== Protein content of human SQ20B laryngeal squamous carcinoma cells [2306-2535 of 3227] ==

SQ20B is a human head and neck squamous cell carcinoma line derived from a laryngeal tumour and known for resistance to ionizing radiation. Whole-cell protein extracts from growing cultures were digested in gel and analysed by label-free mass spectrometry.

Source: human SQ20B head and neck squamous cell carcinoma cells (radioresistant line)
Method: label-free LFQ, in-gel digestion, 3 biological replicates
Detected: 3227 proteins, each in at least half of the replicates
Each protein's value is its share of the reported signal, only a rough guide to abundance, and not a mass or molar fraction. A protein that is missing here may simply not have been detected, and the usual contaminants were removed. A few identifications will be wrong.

Bcl2-associated agonist of cell death (BAD): 16 ppm, seen in 2 of 3; Nuclear receptor 2C2-associated protein (NR2C2AP): 16 ppm; Laminin subunit gamma-1 (LAMC1): 16 ppm; Ras-related protein Ral-A (RALA): 16 ppm, seen in 2 of 3; Retinol dehydrogenase 13 (RDH13): 16 ppm, seen in 2 of 3; Copper chaperone for superoxide dismutase (CCS): 16 ppm; Armadillo repeat-containing protein 6 (ARMC6): 16 ppm; EKC/KEOPS complex subunit TP53RK (TP53RK): 16 ppm; U3 small nucleolar RNA-associated protein 4 homolog (UTP4): 16 ppm; Serine palmitoyltransferase 2 (SPTLC2): 16 ppm; Cullin-3 (CUL3): 16 ppm; Elongator complex protein 1 (ELP1): 16 ppm; Serine/threonine-protein phosphatase 4 regulatory subunit 3A (PPP4R3A): 16 ppm; sn-1-specific diacylglycerol lipase ABHD11 (ABHD11): 16 ppm; 7SK snRNA methylphosphate capping enzyme (MEPCE): 16 ppm; Protein SCAF11 (SCAF11): 16 ppm; CD109 antigen (CD109): 16 ppm; DNA polymerase delta subunit 3 (POLD3): 16 ppm; Transcription elongation factor A protein-like 4 (TCEAL4): 16 ppm, seen in 2 of 3; Lysosomal acid lipase/cholesteryl ester hydrolase (LIPA): 16 ppm; AP-1 complex subunit gamma-like 2 (AP1G2): 16 ppm; Actin-like protein 6A (ACTL6A): 16 ppm; TRAF-type zinc finger domain-containing protein 1 (TRAFD1): 16 ppm; Transcription factor JunB (JUNB): 16 ppm; RNA-binding protein 27 (RBM27): 16 ppm; Dynamin-binding protein (DNMBP): 16 ppm.
Bromodomain-containing protein 4 (BRD4): 15 ppm, seen in 2 of 3; Sulfotransferase 1A4 (SULT1A4): 15 ppm, seen in 2 of 3; GDP-L-fucose synthase (GFUS): 15 ppm; Protein PRRC2B (PRRC2B): 15 ppm; Guanine nucleotide-binding protein-like 1 (GNL1): 15 ppm; 5'-AMP-activated protein kinase subunit gamma-1 (PRKAG1): 15 ppm; ADP-ribosylation factor-like protein 2-binding protein (ARL2BP): 15 ppm; Solute carrier family 2, facilitated glucose transporter member 1 (SLC2A1): 15 ppm; Tenascin (TNC): 15 ppm; Ubiquitin-conjugating enzyme E2 R1 (CDC34): 15 ppm, seen in 2 of 3; Protein phosphatase inhibitor 2 (PPP1R2): 15 ppm; Ribosome production factor 1 (RPF1): 15 ppm; Small ribosomal subunit protein mS35 (MRPS35): 15 ppm; Regulatory-associated protein of mTOR (RPTOR): 15 ppm, seen in 2 of 3; Cadherin-2 (CDH2): 15 ppm, seen in 2 of 3; N-alpha-acetyltransferase 30 (NAA30): 15 ppm; GDP-mannose 4,6 dehydratase (GMDS): 15 ppm, seen in 2 of 3; Protein diaphanous homolog 3 (DIAPH3): 15 ppm; Histone-arginine methyltransferase CARM1 (CARM1): 15 ppm, seen in 2 of 3; Protein TOPAZ1 (TOPAZ1): 15 ppm; Adapter SH3BGRL (SH3BGRL): 15 ppm; NHL repeat-containing protein 2 (NHLRC2): 15 ppm; Serine/threonine-protein phosphatase 1 regulatory subunit 10 (PPP1R10): 15 ppm; Diphosphomevalonate decarboxylase (MVD): 15 ppm, seen in 2 of 3; GPI-anchor transamidase component PIGT (PIGT): 15 ppm; Protein AHNAK2 (AHNAK2): 15 ppm.
Myeloid leukemia factor 2 (MLF2): 15 ppm, seen in 2 of 3; Melanoma-associated antigen D2 (MAGED2): 15 ppm; A-kinase anchor protein 8 (AKAP8): 15 ppm; Protein timeless homolog (TIMELESS): 15 ppm; CDK5 regulatory subunit-associated protein 3 (CDK5RAP3): 15 ppm, seen in 2 of 3; Glycogen debranching enzyme (AGL): 15 ppm; ATPase inhibitor, mitochondrial (ATP5IF1): 15 ppm, seen in 2 of 3; Caveolin-2 (CAV2): 15 ppm; Selenocysteine-specific elongation factor (EEFSEC): 15 ppm; Retinol dehydrogenase 14 (RDH14): 15 ppm; Caspase-4 (CASP4): 15 ppm; Rho guanine nucleotide exchange factor 7 (ARHGEF7): 15 ppm, seen in 2 of 3; RNA-binding motif, single-stranded-interacting protein 2 (RBMS2): 15 ppm, seen in 2 of 3; Sodium-coupled neutral amino acid symporter 2 (SLC38A2): 15 ppm; Exosome complex component 10 (EXOSC10): 15 ppm, seen in 2 of 3; Alpha- and gamma-adaptin-binding protein p34 (AAGAB): 15 ppm; Mitotic-spindle organizing protein 2B (MZT2B): 15 ppm; Parathymosin (PTMS): 15 ppm, seen in 2 of 3; PRA1 family protein 3 (ARL6IP5): 15 ppm; NADH dehydrogenase [ubiquinone] 1 alpha subcomplex subunit 8 (NDUFA8): 15 ppm; Mediator of RNA polymerase II transcription subunit 4 (MED4): 15 ppm; Ribosome biogenesis protein NSA2 homolog (NSA2): 15 ppm; Polymerase delta-interacting protein 3 (POLDIP3): 15 ppm, seen in 2 of 3; Kinesin-like protein KIF21A (KIF21A): 14 ppm; Carnitine O-palmitoyltransferase 2, mitochondrial (CPT2): 14 ppm; Uncharacterized protein C9orf40 (C9orf40): 14 ppm, seen in 2 of 3.
Amyloid beta A4 protein (APP): 14 ppm; GMP reductase (GMPR2): 14 ppm, seen in 2 of 3; Ubiquitin carboxyl-terminal hydrolase 48 (USP48): 14 ppm, seen in 2 of 3; Centromere/kinetochore protein zw10 homolog (ZW10): 14 ppm, seen in 2 of 3; Peptidyl-prolyl cis-trans isomerase NIMA-interacting 4 (PIN4): 14 ppm; Putative RNA-binding protein Luc7-like 1 (LUC7L): 14 ppm, seen in 2 of 3; Rho GTPase-activating protein 17 (ARHGAP17): 14 ppm, seen in 2 of 3; Structural maintenance of chromosomes flexible hinge domain-containing protein 1 (SMCHD1): 14 ppm, seen in 2 of 3; NAD-dependent malic enzyme, mitochondrial (ME2): 14 ppm; DNA-directed RNA polymerase II subunit RPB1 (POLR2A): 14 ppm; CAAX prenyl protease 1 homolog (ZMPSTE24): 14 ppm; Epidermal growth factor receptor substrate 15-like 1 (SPATA22): 14 ppm; MAGUK p55 subfamily member 6 (MPP6): 14 ppm; Shootin-1 (SHTN1): 14 ppm; Glutathione-specific gamma-glutamylcyclotransferase 2 (CHAC2): 14 ppm; Nck-associated protein 1 (NCKAP1): 14 ppm; Synaptojanin-2-binding protein (SYNJ2BP): 14 ppm, seen in 2 of 3; Embryonic stem cell-specific 5-hydroxymethylcytosine-binding protein (HMCES): 14 ppm, seen in 2 of 3; Glutathione S-transferase LANCL1 (LANCL1): 14 ppm, seen in 2 of 3; Extended synaptotagmin-2 (ESYT2): 14 ppm; RWD domain-containing protein 1 (RWDD1): 14 ppm; L-xylulose reductase (DCXR): 14 ppm, seen in 2 of 3; Nucleoporin p54 (NUP54): 14 ppm; Nitric oxide synthase-interacting protein (NOSIP): 14 ppm; Ribosomal RNA processing protein 1 homolog A (RRP1): 14 ppm; Heme-binding protein 2 (HEBP2): 14 ppm.
Poly(A) polymerase alpha (PAPOLA): 14 ppm; ER membrane protein complex subunit 1 (EMC1): 14 ppm; Transmembrane emp24 domain-containing protein 3 (TMED3): 14 ppm; Dolichol-phosphate mannosyltransferase subunit 1 (DPM1): 14 ppm; NACHT, LRR and PYD domains-containing protein 2 (NLRP2): 14 ppm, seen in 2 of 3; Dolichyl-phosphate beta-glucosyltransferase (ALG5): 14 ppm; Sorting nexin-15 (SNX15): 14 ppm, seen in 2 of 3; Prolyl 3-hydroxylase OGFOD1 (OGFOD1): 14 ppm; Schlafen family member 5 (SLFN5): 14 ppm; PITH domain-containing protein 1 (PITHD1): 14 ppm; Liprin-alpha-1 (PPFIA1): 14 ppm; Alpha-catulin (CTNNAL1): 14 ppm, seen in 2 of 3; Echinoderm microtubule-associated protein-like 4 (EML4): 14 ppm; Dihydropyrimidinase-related protein 3 (DPYSL3): 14 ppm, seen in 2 of 3; Large ribosomal subunit protein bL21m (MRPL21): 14 ppm, seen in 2 of 3; Sorting nexin-9 (SNX9): 14 ppm; Rab GTPase-binding effector protein 1 (RABEP1): 14 ppm; Oxysterol-binding protein-related protein 8 (OSBPL8): 14 ppm; Regulator of G-protein signaling 10 (RGS10): 14 ppm; E3 ubiquitin-protein ligase NEDD4-like (NEDD4L): 14 ppm, seen in 2 of 3; V-type proton ATPase subunit H (ATP6V1H): 14 ppm; Mannose-6-phosphate isomerase (MPI): 14 ppm, seen in 2 of 3; Protein AATF (AATF): 14 ppm; Cullin-4A (CUL4A): 13 ppm; 28S rRNA (uridine-N(3))-methyltransferase (SPOUT1): 13 ppm; SWI/SNF-related matrix-associated actin-dependent regulator of chromatin subfamily A member 5 (SMARCA5): 13 ppm, seen in 2 of 3.
Ras-related protein R-Ras (RRAS): 13 ppm; Chromodomain-helicase-DNA-binding protein 8 (CHD8): 13 ppm, seen in 2 of 3; Alpha-2-macroglobulin receptor-associated protein (LRPAP1): 13 ppm; Nucleolar protein 12 (NOL12): 13 ppm, seen in 2 of 3; DCC-interacting protein 13-alpha (APPL1): 13 ppm, seen in 2 of 3; Protein virilizer homolog (VIRMA): 13 ppm; Glucocorticoid receptor (NR3C1): 13 ppm; Protein CIP2A (KIAA1524): 13 ppm; Isochorismatase domain-containing protein 2, mitochondrial (ISOC2): 13 ppm; Ras-related protein Rab-5A (RAB5A): 13 ppm; Serine dehydratase-like (SDSL): 13 ppm, seen in 2 of 3; Nuclear export mediator factor NEMF (NEMF): 13 ppm; DNA replication complex GINS protein PSF2 (GINS2): 13 ppm, seen in 2 of 3; Protein LTV1 homolog (LTV1): 13 ppm, seen in 2 of 3; Cleavage and polyadenylation specificity factor subunit 2 (CPSF2): 13 ppm; Protein LLP homolog (LLPH): 13 ppm, seen in 2 of 3; Calcineurin subunit B type 1 (HZGJ): 13 ppm; Protein FAM207A (FAM207A): 13 ppm; Branched-chain-amino-acid aminotransferase, mitochondrial (BCAT2): 13 ppm, seen in 2 of 3; Peptidyl-prolyl cis-trans isomerase FKBP9 (FKBP9): 13 ppm; Galectin-related protein (LGALSL): 13 ppm; SLAIN motif-containing protein 2 (SLAIN2): 13 ppm; Trophoblast glycoprotein (TPBG): 13 ppm; Interferon-induced protein with tetratricopeptide repeats 2 (IFIT2): 13 ppm; Activating signal cointegrator 1 complex subunit 1 (ASCC1): 13 ppm; Cytochrome c oxidase assembly factor 7 (COA7): 13 ppm.
Thioredoxin-related transmembrane protein 4 (TMX4): 13 ppm; Core histone macro-H2A.1 (MACROH2A1): 13 ppm; Ephrin-B1 (EFNB1): 13 ppm; Adhesion G protein-coupled receptor E5 (ADGRE5): 13 ppm; RUN and FYVE domain-containing protein 1 (RUFY1): 13 ppm, seen in 2 of 3; Vesicle transport through interaction with t-SNAREs homolog 1A (VTI1A): 13 ppm; Guanine nucleotide-binding protein G(I)/G(S)/G(O) subunit gamma-12 (GNG12): 13 ppm; Translation initiation factor eIF-2B subunit epsilon (EIF2B5): 13 ppm; Paired amphipathic helix protein Sin3a (SIN3A): 13 ppm; Phosphorylase b kinase gamma catalytic chain, liver/testis isoform (PHKG2): 13 ppm; Tetratricopeptide repeat protein 19, mitochondrial (TTC19): 13 ppm; Sigma intracellular receptor 2 (TMEM97): 13 ppm; Proteasome subunit beta type (PSMB9): 13 ppm, seen in 2 of 3; GTP-binding protein 1 (GTPBP1): 13 ppm; E3 ubiquitin-protein ligase TRIP12 (TRIP12): 13 ppm, seen in 2 of 3; Capping protein-inhibiting regulator of actin dynamics (CRACD): 13 ppm; Lipid droplet-regulating VLDL assembly factor AUP1 (AUP1): 13 ppm; Mitogen-activated protein kinase kinase kinase kinase 4 (MAP4K4): 13 ppm; RNA-binding protein RO60 (RO60): 12 ppm, seen in 2 of 3; Protein FAM91A1 (FAM91A1): 12 ppm; Geminin (GMNN): 12 ppm, seen in 2 of 3; Acyl-coenzyme A thioesterase 13 (ACOT13): 12 ppm, seen in 2 of 3; Glucosamine-6-phosphate deaminase 1 (GNPDA1): 12 ppm; Transcription and mRNA export factor ENY2 (ENY2): 12 ppm, seen in 2 of 3; Ubiquitin-conjugating enzyme E2 R2 (UBE2R2): 12 ppm; Integral membrane protein 2B (ITM2B): 12 ppm, seen in 2 of 3.
Synaptogyrin-2 (SYNGR2): 12 ppm; Golgi-associated PDZ and coiled-coil motif-containing protein (GOPC): 12 ppm, seen in 2 of 3; Testis-expressed protein 264 (TEX264): 12 ppm, seen in 2 of 3; E3 ubiquitin-protein ligase ZNRF2 (ZNRF2): 12 ppm, seen in 2 of 3; BRISC and BRCA1-A complex member 1 (BABAM1): 12 ppm, seen in 2 of 3; Large ribosomal subunit protein mL37 (MRPL37): 12 ppm, seen in 2 of 3; Maleylacetoacetate isomerase (GSTZ1): 12 ppm; Actin-related protein 10 (ACTR10): 12 ppm; ATP-dependent RNA helicase DDX51 (DDX51): 12 ppm; Ribosomal oxygenase 2 (RIOX2): 12 ppm; Diacylglycerol kinase alpha (DGKA): 12 ppm; Adenosine deaminase (ADA): 12 ppm, seen in 2 of 3; Alpha-ketoglutarate-dependent dioxygenase FTO (FTO): 12 ppm; Cyclin-K (CCNK): 12 ppm; Dynein heavy chain 8, axonemal (DNAH8): 12 ppm, seen in 2 of 3; UPF0449 protein C19orf25 (C19orf25): 12 ppm, seen in 2 of 3; Transportin-2 (TNPO2): 12 ppm; PHD finger protein 23 (PHF23): 12 ppm; E3 ubiquitin-protein ligase ZNF598 (ZNF598): 12 ppm; Nicastrin (NCSTN): 12 ppm, seen in 2 of 3; Pumilio homolog 2 (PUM2): 12 ppm; Rab9 effector protein with kelch motifs (RABEPK): 12 ppm; Serine protease HTRA2, mitochondrial (HTRA2): 12 ppm, seen in 2 of 3; RNA binding protein fox-1 homolog (RBFOX1): 12 ppm; N-alpha-acetyltransferase 25, NatB auxiliary subunit (NAA25): 12 ppm; CCR4-NOT transcription complex subunit 11 (CNOT11): 12 ppm.
Bromodomain-containing protein 2 (BRD2): 12 ppm; Protein SON (SON): 12 ppm, seen in 2 of 3; Polyadenylate-binding protein-interacting protein 2 (PAIP2): 12 ppm, seen in 2 of 3; Serine/threonine-protein phosphatase (PPP5C): 12 ppm, seen in 2 of 3; Antigen peptide transporter 2 (TAP2): 12 ppm, seen in 2 of 3; Hexokinase-2 (HK2): 12 ppm, seen in 2 of 3; Acetoacetyl-CoA synthetase (AACS): 12 ppm; Importin-8 (IPO8): 12 ppm; Golgi phosphoprotein 3 (GOLPH3): 12 ppm; NADH dehydrogenase [ubiquinone] flavoprotein 2, mitochondrial (NDUFV2): 12 ppm; Kinetochore protein NDC80 homolog (NDC80): 12 ppm; Uveal autoantigen with coiled-coil domains and ankyrin repeats (UACA): 12 ppm, seen in 2 of 3; Rab3 GTPase-activating protein non-catalytic subunit (RAB3GAP2): 12 ppm; Hydroxyacyl-coenzyme A dehydrogenase, mitochondrial (HADH): 12 ppm; 39S ribosomal protein L22, mitochondrial (MRPL22): 12 ppm; Transmembrane protein 214 (TMEM214): 12 ppm, seen in 2 of 3; Notchless protein homolog 1 (NLE1): 11 ppm, seen in 2 of 3; (E3-independent) E2 ubiquitin-conjugating enzyme (UBE2O): 11 ppm; Glutathione S-transferase theta-1 (GSTT1): 11 ppm; Testis-specific Y-encoded-like protein 1 (TSPYL1): 11 ppm; RAD51-associated protein 2 (RAD51AP2): 11 ppm, seen in 2 of 3; Mitochondrial import inner membrane translocase subunit Tim9 (TIMM9): 11 ppm.